**APZ42_013663 (Glucosylceramidase), Daphnia magna**

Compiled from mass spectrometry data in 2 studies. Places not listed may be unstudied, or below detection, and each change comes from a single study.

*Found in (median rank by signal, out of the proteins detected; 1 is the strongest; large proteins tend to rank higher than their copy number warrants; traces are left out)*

• gut	#320 of 5000 (1 study)
• whole body	#500 of 4400 (1 study)
• whole organism	#1300 of 2300 (1 study)